## PF3D7_0319100 – E3 ubiquitin-protein ligase RBX1, putative, Plasmodium falciparum

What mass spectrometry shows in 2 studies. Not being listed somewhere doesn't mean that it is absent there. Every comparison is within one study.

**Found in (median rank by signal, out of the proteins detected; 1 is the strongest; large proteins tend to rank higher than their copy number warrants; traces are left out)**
* asexual blood stage (Plasmodium falciparum with Homo sapiens)	rank 1500 of 5900 (1 study)
* cultured cells	rank 2400 of 4200 (1 study)
* gametocytes	rank 2600 of 4300 (1 study)